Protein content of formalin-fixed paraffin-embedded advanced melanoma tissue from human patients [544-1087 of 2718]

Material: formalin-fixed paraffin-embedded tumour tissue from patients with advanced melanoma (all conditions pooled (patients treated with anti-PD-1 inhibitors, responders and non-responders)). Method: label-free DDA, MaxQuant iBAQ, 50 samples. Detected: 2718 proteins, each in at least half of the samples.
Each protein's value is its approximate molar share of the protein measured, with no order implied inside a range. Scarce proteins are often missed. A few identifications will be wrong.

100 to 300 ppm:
gene	protein
A1BG	Alpha-1B-glycoprotein
A2M	Alpha-2-macroglobulin
ACO2	Aconitate hydratase, mitochondrial
ACTR2	Actin-related protein 2
ACTR3	Actin-related protein 3
ADD1	Alpha-adducin
ADRM1	Proteasomal ubiquitin receptor ADRM1
AK1	Adenylate kinase isoenzyme 1
AKR1A1	Aldo-keto reductase family 1 member A1
AKR7A2	Aflatoxin B1 aldehyde reductase member 2
ALDH9A1	4-trimethylaminobutyraldehyde dehydrogenase
APMAP	Adipocyte plasma membrane-associated protein
APOD	Apolipoprotein D
ARHGAP1	Rho GTPase-activating protein 1
ATIC	Bifunctional purine biosynthesis protein ATIC
ATOX1	Copper transport protein ATOX1
ATP1A1	Sodium/potassium-transporting ATPase subunit alpha-1
ATP6V1F	V-type proton ATPase subunit F
AZGP1	Zinc-alpha-2-glycoprotein
BASP1	Brain acid soluble protein 1
BAX	Apoptosis regulator BAX
BCL2L13	Bcl-2-like protein 13
BRK1	Protein BRICK1
BTF3	Transcription factor BTF3
BTF3L4	Transcription factor BTF3 homolog 4
C1QB	Complement C1q subcomponent subunit B
C1QBP	Complement component 1 Q subcomponent-binding protein, mitochondrial
CA1	Carbonic anhydrase 1
CA2	Carbonic anhydrase 2
CAPN1	Calpain-1 catalytic subunit
CAPZA2	F-actin-capping protein subunit alpha-2
CAPZB	F-actin-capping protein subunit beta
CAV1	Caveolin-1
CBR3	Carbonyl reductase [NADPH] 3
CCT3	T-complex protein 1 subunit gamma
CCT8	T-complex protein 1 subunit theta
CDC37	Hsp90 co-chaperone Cdc37
CLTC	Clathrin heavy chain 1
CNN1	Calponin-1
CNN3	Calponin-3
COPS8	COP9 signalosome complex subunit 8
CORO1C	Coronin-1C
COTL1	Coactosin-like protein
CPA3	Mast cell carboxypeptidase A
CPNE1	Copine-1
CPPED1	Serine/threonine-protein phosphatase CPPED1
CRIP1	Cysteine-rich protein 1
CRK	Adapter molecule crk
CRKL	Crk-like protein
CS	Citrate synthase, mitochondrial
CSPG4	Chondroitin sulfate proteoglycan 4
CSTA	Cystatin-A
CSTF2	Cleavage stimulation factor subunit 2
CYB5B	Cytochrome b5 type B
CYBA	Cytochrome b-245 light chain
DCPS	m7GpppX diphosphatase
DCTN2	Dynactin subunit 2
DPY30	Protein dpy-30 homolog
DSG1	Desmoglein-1
DYNC1I2	Cytoplasmic dynein 1 intermediate chain 2
EEF1B2	Elongation factor 1-beta
EIF1AX/EIF1AY	Eukaryotic translation initiation factor 1A, X-chromosomal
EIF2S3/EIF2S3B	Eukaryotic translation initiation factor 2 subunit 3
EIF3A	Eukaryotic translation initiation factor 3 subunit A
EIF3I	Eukaryotic translation initiation factor 3 subunit I
EIF3J	Eukaryotic translation initiation factor 3 subunit J
EIF4A3	Eukaryotic initiation factor 4A-III
EIF4EBP1	Eukaryotic translation initiation factor 4E-binding protein 1
EIF4G1	Eukaryotic translation initiation factor 4 gamma 1
ENSA	Alpha-endosulfine
ERP44	Endoplasmic reticulum resident protein 44
FLNB	Filamin-B
G3BP1	Ras GTPase-activating protein-binding protein 1
GLUD1	Glutamate dehydrogenase 1, mitochondrial
GMFB	Glia maturation factor beta
GNAS	Guanine nucleotide-binding protein G(s) subunit alpha isoforms XLas
GNB2	Guanine nucleotide-binding protein G(I)/G(S)/G(T) subunit beta-2
GNG12	Guanine nucleotide-binding protein G(I)/G(S)/G(O) subunit gamma-12
GOT1	Aspartate aminotransferase, cytoplasmic
GSTO1	Glutathione S-transferase omega-1
HBD	Hemoglobin subunit delta
HNRNPDL	Heterogeneous nuclear ribonucleoprotein D-like
HNRNPR	Heterogeneous nuclear ribonucleoprotein R
HNRNPUL1	Heterogeneous nuclear ribonucleoprotein U-like protein 1
HNRNPUL2	Heterogeneous nuclear ribonucleoprotein U-like protein 2
HSD17B10	3-hydroxyacyl-CoA dehydrogenase type-2
HSPG2	Basement membrane-specific heparan sulfate proteoglycan core protein
HYOU1	Hypoxia up-regulated protein 1
ICAM1	Intercellular adhesion molecule 1
IGHV3-72/IGHV3-15/IGHV3-73	Immunoglobulin heavy variable 3-72
ITGB1	Integrin beta-1
KPNB1	Importin subunit beta-1
KRT6B	Keratin, type II cytoskeletal 6B
KRT7	Keratin, type II cytoskeletal 7
LCP1	Plastin-2
LEMD2	LEM domain-containing protein 2
LPP	Lipoma-preferred partner
LRRC47	Leucine-rich repeat-containing protein 47
LXN	Latexin
MCRIP1	Mapk-regulated corepressor-interacting protein 1
MT-CO2	Cytochrome c oxidase subunit 2
MYL9	Myosin regulatory light polypeptide 9
NAP1L4	Nucleosome assembly protein 1-like 4
NDRG1	Protein NDRG1
NHERF1	Na(+)/H(+) exchange regulatory cofactor NHE-RF1
NIBAN2	Protein Niban 2
NID1	Nidogen-1
NME1	Nucleoside diphosphate kinase A
NUCKS1	Nuclear ubiquitous casein and cyclin-dependent kinase substrate 1
NUMA1	Nuclear mitotic apparatus protein 1
NUTF2	Nuclear transport factor 2
OLFML3	Olfactomedin-like protein 3
ORM2	Alpha-1-acid glycoprotein 2
PA2G4	Proliferation-associated protein 2G4
PAICS	Bifunctional phosphoribosylaminoimidazole carboxylase/phosphoribosylaminoimidazole succinocarboxamide synthetase
PAK2	Serine/threonine-protein kinase PAK 2
PCNP	PEST proteolytic signal-containing nuclear protein
PDLIM5	PDZ and LIM domain protein 5
PEA15	Astrocytic phosphoprotein PEA-15
PHGDH	D-3-phosphoglycerate dehydrogenase
PIN1	Peptidyl-prolyl cis-trans isomerase NIMA-interacting 1
PIR	Pirin
PLIN1	Perilipin-1
PPP1R14B	Protein phosphatase 1 regulatory subunit 14B
PPP1R18	Phostensin
PPP1R2/PPP1R2B	Protein phosphatase inhibitor 2
PPP1R7	Protein phosphatase 1 regulatory subunit 7
PPP2R1A	Serine/threonine-protein phosphatase 2A 65 kDa regulatory subunit A alpha isoform
PRDX4	Peroxiredoxin-4
PRDX5	Peroxiredoxin-5, mitochondrial
PRDX6	Peroxiredoxin-6
PRKAR2A	cAMP-dependent protein kinase type II-alpha regulatory subunit
PRPF39	Pre-mRNA-processing factor 39
PSMA2	Proteasome subunit alpha type-2
PSMA3	Proteasome subunit alpha type-3
PSMA5	Proteasome subunit alpha type-5
PSMA6	Proteasome subunit alpha type-6
PSMB1	Proteasome subunit beta type-1
PSMB4	Proteasome subunit beta type-4
PSMB8	Proteasome subunit beta type-8
PSMD2	26S proteasome non-ATPase regulatory subunit 2
PSMD4	26S proteasome non-ATPase regulatory subunit 4
PSMD9	26S proteasome non-ATPase regulatory subunit 9
PSME1	Proteasome activator complex subunit 1
PSPC1	Paraspeckle component 1
PYM1	Partner of Y14 and mago
QDPR	Dihydropteridine reductase
QKI	KH domain-containing RNA-binding protein QKI
RAB1B/RAB1C	Ras-related protein Rab-1B
RABIF	Guanine nucleotide exchange factor MSS4
RAC1	Ras-related C3 botulinum toxin substrate 1
RHOG	Rho-related GTP-binding protein RhoG
RPL18A	Large ribosomal subunit protein eL20
RPLP0/RPLP0P6	Large ribosomal subunit protein uL10
RPN1	Dolichyl-diphosphooligosaccharide--protein glycosyltransferase subunit 1
RRBP1	Ribosome-binding protein 1
RTN4	Reticulon-4
RUVBL2	RuvB-like 2
SAFB	Scaffold attachment factor B1
SBSN	Suprabasin
SCAMP2	Secretory carrier-associated membrane protein 2
SEC22B	Vesicle-trafficking protein SEC22b
SELENBP1	Methanethiol oxidase
SELENOH	Selenoprotein H
SEPTIN7	Septin-7
SF1	Splicing factor 1
SF3A1	Splicing factor 3A subunit 1
SF3B2	Splicing factor 3B subunit 2
SFXN3	Sideroflexin-3
SLC3A2	Amino acid transporter heavy chain SLC3A2
SNAP23	Synaptosomal-associated protein 23
SNX12	Sorting nexin-12
SNX2	Sorting nexin-2
SOD2	Superoxide dismutase [Mn], mitochondrial
SRP9	Signal recognition particle 9 kDa protein
SUMF2	Inactive C-alpha-formylglycine-generating enzyme 2
SZRD1	SUZ RNA-binding domain-containing
TCP1	T-complex protein 1 subunit alpha
TFG	Protein TFG
TIMM9	Mitochondrial import inner membrane translocase subunit Tim9
TMED10	Transmembrane emp24 domain-containing protein 10
TMEM119	Transmembrane protein 119
TMEM43	Transmembrane protein 43
TNXB	Tenascin-X
TOM1	Target of Myb1 membrane trafficking protein
TPD52	Tumor protein D52
TPP1	Tripeptidyl-peptidase 1
TPT1	Translationally-controlled tumor protein
TUFM	Elongation factor Tu, mitochondrial
TXNDC12	Thioredoxin domain-containing protein 12
UBE2V2	Ubiquitin-conjugating enzyme E2 variant 2
UBQLN1	Ubiquilin-1
UFC1	Ubiquitin-fold modifier-conjugating enzyme 1
UQCRB	Cytochrome b-c1 complex subunit 7
UQCRC1	Cytochrome b-c1 complex subunit 1, mitochondrial
VARS1	Valine--tRNA ligase
VDAC2	Non-selective voltage-gated ion channel VDAC2
VWA1	von Willebrand factor A domain-containing protein 1
WIPF1	WAS/WASL-interacting protein family member 1
YBX3	Y-box-binding protein 3
ZNF207	BUB3-interacting and GLEBS motif-containing protein ZNF207

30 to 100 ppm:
gene	protein
ABHD14B	Putative protein-lysine deacylase ABHD14B
ABI1	Abl interactor 1
ACAA2	3-ketoacyl-CoA thiolase, mitochondrial
ACADM	Medium-chain specific acyl-CoA dehydrogenase, mitochondrial
ACAP1	Arf-GAP with coiled-coil, ANK repeat and PH domain-containing protein 1
ACLY	ATP-citrate synthase
ACOT1/ACOT2	Acyl-coenzyme A thioesterase 1
ACP5	Tartrate-resistant acid phosphatase type 5
ACY1	Aminoacylase-1
ADSS2	Adenylosuccinate synthetase isozyme 2
AEBP1	Adipocyte enhancer-binding protein 1
AGA	N(4)-(beta-N-acetylglucosaminyl)-L-asparaginase
AGTRAP	Type-1 angiotensin II receptor-associated protein
AIP	AH receptor-interacting protein
AK3	GTP:AMP phosphotransferase AK3, mitochondrial
AKR1B1	Aldo-keto reductase family 1 member B1
ALDH1A1	Aldehyde dehydrogenase 1A1
ALDH2	Aldehyde dehydrogenase, mitochondrial
ALDH7A1	Alpha-aminoadipic semialdehyde dehydrogenase
ALDOC	Fructose-bisphosphate aldolase C
AMBP	Protein AMBP
ANP32A	Acidic leucine-rich nuclear phosphoprotein 32 family member A
AOC3	Amine oxidase [copper-containing] 3
APEH	Acylamino-acid-releasing enzyme
APEX1	DNA repair nuclease/redox regulator APEX1
APRT	Adenine phosphoribosyltransferase
ARCN1	Coatomer subunit delta
ARF1/ARF3	ADP-ribosylation factor 1
ARFIP1	Arfaptin-1
ARMC1	Armadillo repeat-containing protein 1
ARPC5L	Actin-related protein 2/3 complex subunit 5-like protein
ARPP19	cAMP-regulated phosphoprotein 19
ASAH1	Acid ceramidase
ASPN	Asporin
ATF1	Cyclic AMP-dependent transcription factor ATF-1
ATP5F1C	ATP synthase F(1) complex subunit gamma, mitochondrial
ATP5PD	ATP synthase peripheral stalk subunit d, mitochondrial
ATP6V1D	V-type proton ATPase subunit D
ATP6V1H	V-type proton ATPase subunit H
ATXN2L	Ataxin-2-like protein
B2M	Beta-2-microglobulin
BAG3	BAG family molecular chaperone regulator 3
BAG6	Large proline-rich protein BAG6
BSG	Basigin
C11orf98	Uncharacterized protein C11orf98
C1QC	Complement C1q subcomponent subunit C
CALML3	Calmodulin-like protein 3
CASP14	Caspase-14
CAST	Calpastatin
CCAR2	Cell cycle and apoptosis regulator protein 2
CCDC50	Coiled-coil domain-containing protein 50
CCS	Copper chaperone for superoxide dismutase
CCT5	T-complex protein 1 subunit epsilon
CDC5L	Cell division cycle 5-like protein
CENPF	Centromere protein F
CFB	Complement factor B
CHMP2A	Charged multivesicular body protein 2a
CHMP4A	Charged multivesicular body protein 4a
CHMP4B	Charged multivesicular body protein 4b
CKB	Creatine kinase B-type
CMPK1	UMP-CMP kinase
CNPY2	Protein canopy homolog 2
COL15A1	Collagen alpha-1(XV) chain
COL18A1	Collagen alpha-1(XVIII) chain
COLGALT1	Procollagen galactosyltransferase 1
COMT	Catechol O-methyltransferase
COPZ1	Coatomer subunit zeta-1
COX5A	Cytochrome c oxidase subunit 5A, mitochondrial
COX6B1	Cytochrome c oxidase subunit 6B1
CP	Ceruloplasmin
CPSF6	Cleavage and polyadenylation specificity factor subunit 6
CREB1	Cyclic AMP-responsive element-binding protein 1
CREG1	Protein CREG1
CRYZ	Quinone oxidoreductase
CSNK2A1/CSNK2A3	Casein kinase II subunit alpha
CSRP1	Cysteine and glycine-rich protein 1
CSRP2	Cysteine and glycine-rich protein 2
CTNNA1	Catenin alpha-1
CTNND1	Catenin delta-1
DAZAP1	DAZ-associated protein 1
DBN1	Drebrin
DDAH2	Putative hydrolase DDAH2
DDI2	Protein DDI1 homolog 2
DDOST	Dolichyl-diphosphooligosaccharide--protein glycosyltransferase 48 kDa subunit
DDRGK1	DDRGK domain-containing protein 1
DDT/DDTL	D-dopachrome decarboxylase
DDX1	ATP-dependent RNA helicase DDX1
DDX3X	ATP-dependent RNA helicase DDX3X
DECR1	2,4-dienoyl-CoA reductase [(3E)-enoyl-CoA-producing], mitochondrial
DHX9	ATP-dependent RNA helicase A
DIABLO	Diablo IAP-binding mitochondrial protein
DLD	Dihydrolipoyl dehydrogenase, mitochondrial
DNAJB1	DnaJ homolog subfamily B member 1
DNAJB11	DnaJ homolog subfamily B member 11
DNAJC8	DnaJ homolog subfamily C member 8
DNASE2	Deoxyribonuclease-2-alpha
DNPH1	5-hydroxymethyl-dUMP N-hydrolase
DTYMK	Thymidylate kinase
DUSP3	Dual specificity protein phosphatase 3
DUT	Deoxyuridine 5'-triphosphate nucleotidohydrolase, mitochondrial
DYNC1H1	Cytoplasmic dynein 1 heavy chain 1
ECH1	Delta(3,5)-Delta(2,4)-dienoyl-CoA isomerase, mitochondrial
EEF1E1	Eukaryotic translation elongation factor 1 epsilon-1
EHD2	EH domain-containing protein 2
EIF2S1	Eukaryotic translation initiation factor 2 subunit 1
EIF3G	Eukaryotic translation initiation factor 3 subunit G
EIF4E	Eukaryotic translation initiation factor 4E
EIF6	Eukaryotic translation initiation factor 6
ELOB	Elongin-B
ELOC	Elongin-C
ENDOD1	Endonuclease domain-containing 1 protein
ENTPD1	Ectonucleoside triphosphate diphosphohydrolase 1
ENY2	Transcription and mRNA export factor ENY2
EPB41	Protein 4.1
EPB41L2	Band 4.1-like protein 2
EPB41L3	Band 4.1-like protein 3
EPHX1	Epoxide hydrolase 1
EPN1	Epsin-1
ESYT1	Extended synaptotagmin-1
EVL	Ena/VASP-like protein
F2	Prothrombin
FARSA	Phenylalanine--tRNA ligase alpha subunit
FASN	Fatty acid synthase
FBL	rRNA 2'-O-methyltransferase fibrillarin
FBLN2	Fibulin-2
FH	Fumarate hydratase, mitochondrial
FKBP2	Peptidyl-prolyl cis-trans isomerase FKBP2
FLG	Filaggrin
FLOT1	Flotillin-1
FUBP3	Far upstream element-binding protein 3
G3BP2	Ras GTPase-activating protein-binding protein 2
GAA	Lysosomal alpha-glucosidase
GALK1	Galactokinase
GBP1	Guanylate-binding protein 1
GDF15	Growth/differentiation factor 15
GFUS	GDP-L-fucose synthase
GGT3P/GGT2P/GGT1	Putative glutathione hydrolase 3 proenzyme
GLIPR2	Golgi-associated plant pathogenesis-related protein 1
GLO1	Lactoylglutathione lyase
GNB1	Guanine nucleotide-binding protein G(I)/G(S)/G(T) subunit beta-1
GNS	N-acetylglucosamine-6-sulfatase
GORASP2	Golgi reassembly-stacking protein 2
GPX1	Glutathione peroxidase 1
GRB2	Growth factor receptor-bound protein 2
GSS	Glutathione synthetase
GYG1	Glycogenin-1
H2BC1	Histone H2B type 1-A
HADHA	Trifunctional enzyme subunit alpha, mitochondrial
HADHB	Trifunctional enzyme subunit beta, mitochondrial
HARS1	Histidine--tRNA ligase, cytoplasmic
HDGFL3	Hepatoma-derived growth factor-related protein 3
HDLBP	Vigilin
HEBP1	Heme-binding protein 1
HEBP2	Heme-binding protein 2
HINT2	Adenosine 5'-monophosphoramidase HINT2
HK1	Hexokinase-1
HNRNPAB	Heterogeneous nuclear ribonucleoprotein A/B
HRG	Histidine-rich glycoprotein
HSPA2	Heat shock-related 70 kDa protein 2
HYPK	Huntingtin-interacting protein K
IDH1	Isocitrate dehydrogenase [NADP] cytoplasmic
IGFBP7	Insulin-like growth factor-binding protein 7
IGHG4	Immunoglobulin heavy constant gamma 4
IGKV3-11/IGKV3D-11	Immunoglobulin kappa variable 3-11
IGLV1-47/IGLV1-44	Immunoglobulin lambda variable 1-47
IMMT	MICOS complex subunit MIC60
IMPDH2	Inosine-5'-monophosphate dehydrogenase 2
ITIH2	Inter-alpha-trypsin inhibitor heavy chain H2
ITIH4	Inter-alpha-trypsin inhibitor heavy chain H4
IVL	Involucrin
JCHAIN	Immunoglobulin J chain
KARS1	Lysine--tRNA ligase
KHDRBS3	KH domain-containing, RNA-binding, signal transduction-associated protein 3
KNG1	Kininogen-1
KRT15	Keratin, type I cytoskeletal 15
KRT19	Keratin, type I cytoskeletal 19
KRT2	Keratin, type II cytoskeletal 2 epidermal
LAMB2	Laminin subunit beta-2
LAMC1	Laminin subunit gamma-1
LAMTOR3	Ragulator complex protein LAMTOR3
LAMTOR5	Ragulator complex protein LAMTOR5
LIMA1	LIM domain and actin-binding protein 1
LIN7C	Protein lin-7 homolog C
LNPK	Endoplasmic reticulum junction formation protein lunapark
LRPAP1	Alpha-2-macroglobulin receptor-associated protein
LSM2	U6 snRNA-associated Sm-like protein LSm2
LTA4H	Leukotriene A-4 hydrolase
MAGOHB	Protein mago nashi homolog 2
MAP2K2	Dual specificity mitogen-activated protein kinase kinase 2
MAPK3	Mitogen-activated protein kinase 3
MCAM	Cell surface glycoprotein MUC18
MECP2	Methyl-CpG-binding protein 2
MESD	LRP chaperone MESD
MFF	Mitochondrial fission factor
MPST	3-mercaptopyruvate sulfurtransferase
MRPL12	Large ribosomal subunit protein bL12m
MRPS26	Small ribosomal subunit protein mS26
MTHFD1	C-1-tetrahydrofolate synthase, cytoplasmic
MYH10	Myosin-10
MYH11	Myosin-11
MYO1C	Unconventional myosin-Ic
MZB1	Marginal zone B- and B1-cell-specific protein
NAGK	N-acetyl-D-glucosamine kinase
NAMPT	Nicotinamide phosphoribosyltransferase
NANS	N-acetylneuraminate-9-phosphate synthase
NAP1L1	Nucleosome assembly protein 1-like 1
NARS1	Asparagine--tRNA ligase, cytoplasmic
NDUFB1	NADH dehydrogenase [ubiquinone] 1 beta subcomplex subunit 1
NDUFB4	NADH dehydrogenase [ubiquinone] 1 beta subcomplex subunit 4
NDUFS3	NADH dehydrogenase [ubiquinone] iron-sulfur protein 3, mitochondrial
NDUFS4	NADH dehydrogenase [ubiquinone] iron-sulfur protein 4, mitochondrial
NIT2	Omega-amidase NIT2
NPEPPS	Puromycin-sensitive aminopeptidase
NUDC	Nuclear migration protein nudC
OLFML1	Olfactomedin-like protein 1
ORM1	Alpha-1-acid glycoprotein 1
OSTF1	Osteoclast-stimulating factor 1
OXSR1	Serine/threonine-protein kinase OSR1
P4HA1	Prolyl 4-hydroxylase subunit alpha-1
PARP1	Poly [ADP-ribose] polymerase 1
PCBD1	Pterin-4-alpha-carbinolamine dehydratase
PDCD6IP	Programmed cell death 6-interacting protein
PDHB	Pyruvate dehydrogenase E1 component subunit beta, mitochondrial
PDLIM2	PDZ and LIM domain protein 2
PDLIM3	PDZ and LIM domain protein 3
PDLIM7	PDZ and LIM domain protein 7
PGD	6-phosphogluconate dehydrogenase, decarboxylating
PGRMC2	Membrane-associated progesterone receptor component 2
PHPT1	14 kDa phosphohistidine phosphatase
PKIA	cAMP-dependent protein kinase inhibitor alpha
PLD3	5'-3' exonuclease PLD3
PLS3	Plastin-3
PML	Protein PML
PNPO	Pyridoxine-5'-phosphate oxidase
POLDIP3	Polymerase delta-interacting protein 3
POLR2M	DNA-directed RNA polymerase II subunit GRINL1A, isoforms 4/5
PPA1	Inorganic pyrophosphatase
PPM1F	Protein phosphatase 1F
PPP1CB	Serine/threonine-protein phosphatase PP1-beta catalytic subunit
PPT1	Palmitoyl-protein thioesterase 1
PQBP1	Polyglutamine-binding protein 1
PRKAR1A	cAMP-dependent protein kinase type I-alpha regulatory subunit
PSMA4	Proteasome subunit alpha type-4
PSMB10	Proteasome subunit beta type-10
PSMB5	Proteasome subunit beta type-5
PSMC1	26S proteasome regulatory subunit 4
PSMC2	26S proteasome regulatory subunit 7
PSMC3	26S proteasome regulatory subunit 6A
PSMC5	26S proteasome regulatory subunit 8
PSMC6	26S proteasome regulatory subunit 10B
PSMD11	26S proteasome non-ATPase regulatory subunit 11
PSME2	Proteasome activator complex subunit 2
PSMF1	Proteasome inhibitor PI31 subunit
PYGB	Glycogen phosphorylase, brain form
RAB14	Ras-related protein Rab-14
RAB2A	Ras-related protein Rab-2A
RAB6A	Ras-related protein Rab-6A
RAC2	Ras-related C3 botulinum toxin substrate 2
RAD23A	UV excision repair protein RAD23 homolog A
RALA	Ras-related protein Ral-A
RANBP3	Ran-binding protein 3
RBBP7	Histone-binding protein RBBP7
RBM8A	RNA-binding protein 8A
RCN1	Reticulocalbin-1
RCN2	Reticulocalbin-2
RDX	Radixin
REEP5	Receptor expression-enhancing protein 5
RGS19	Regulator of G-protein signaling 19
RNASE2	Non-secretory ribonuclease
RNASE3	Eosinophil cationic protein
RNF13	E3 ubiquitin-protein ligase RNF13
RPA3	Replication protein A 14 kDa subunit
RUVBL1	RuvB-like 1
S100A13	Protein S100-A13
S100A8	Protein S100-A8
SAA4	Serum amyloid A-4 protein
SAMHD1	Deoxynucleoside triphosphate triphosphohydrolase SAMHD1
SARS1	Serine--tRNA ligase, cytoplasmic
SCAMP1	Secretory carrier-associated membrane protein 1
SCARB2	Lysosome membrane protein 2
SEPHS1	Selenide, water dikinase 1
SEPTIN11	Septin-11
SEPTIN8	Septin-8
SERPINB1	Leukocyte elastase inhibitor
SERPINC1	Antithrombin-III
SERPINE2	Glia-derived nexin
SERPING1	Plasma protease C1 inhibitor
SF3A3	Splicing factor 3A subunit 3
SF3B1	Splicing factor 3B subunit 1
SHMT2	Serine hydroxymethyltransferase, mitochondrial
SLC25A3	Solute carrier family 25 member 3
SLC25A6	ADP/ATP translocase 3
SLC4A1	Band 3 anion transport protein
SNAP29	Synaptosomal-associated protein 29
SNRPB/SNRPN	Small nuclear ribonucleoprotein-associated proteins B and B'
SNRPB2	U2 small nuclear ribonucleoprotein B''
SNRPG/SNRPGP15	Small nuclear ribonucleoprotein G
SNU13	NHP2-like protein 1
SNW1	SNW domain-containing protein 1
SNX5	Sorting nexin-5
SNX6	Sorting nexin-6
SPARC	SPARC
SPCS2	Signal peptidase complex subunit 2
SRI	Sorcin
SRM	Spermidine synthase
SRRM2	Serine/arginine repetitive matrix protein 2
SRSF10	Serine/arginine-rich splicing factor 10
SRSF5	Serine/arginine-rich splicing factor 5
SRSF9	Serine/arginine-rich splicing factor 9
SSB	Lupus La protein
ST13/ST13P5/ST13P4	Hsc70-interacting protein
STX12	Syntaxin-12
SUMO3/SUMO4	Small ubiquitin-related modifier 3
SUN2	SUN domain-containing protein 2
SYNM	Synemin
TAP1	Antigen peptide transporter 1
TBCB	Tubulin-folding cofactor B
TCEAL3/TCEAL5/TCEAL6	Transcription elongation factor A protein-like 3
TIMM13	Mitochondrial import inner membrane translocase subunit Tim13
TMOD3	Tropomodulin-3
TNS1	Tensin-1
TOMM22	Mitochondrial import receptor subunit TOM22 homolog
TOR1AIP1	Torsin-1A-interacting protein 1
TPPP3	Tubulin polymerization-promoting protein family member 3
TRIM29	Tripartite motif-containing protein 29
TRIP6	Thyroid receptor-interacting protein 6
TRIR	Telomerase RNA component interacting RNase
TSSC4	U5 small nuclear ribonucleoprotein TSSC4
TSTD1	Thiosulfate:glutathione sulfurtransferase
TUBB3	Tubulin beta-3 chain
TUBB6	Tubulin beta-6 chain
UBAP2L	Ubiquitin-associated protein 2-like
UGDH	UDP-glucose 6-dehydrogenase
UQCRFS1/UQCRFS1P1	Cytochrome b-c1 complex subunit Rieske, mitochondrial
VAPA	Vesicle-associated membrane protein-associated protein A
VAPB	Vesicle-associated membrane protein-associated protein B/C
VDAC1	Non-selective voltage-gated ion channel VDAC1
VDAC3	Non-selective voltage-gated ion channel VDAC3
VPS4B	Vacuolar protein sorting-associated protein 4B
VTA1	Vacuolar protein sorting-associated protein VTA1 homolog
WDFY1	WD repeat and FYVE domain-containing protein 1
YAP1	Transcriptional coactivator YAP1
YWHAQ	14-3-3 protein theta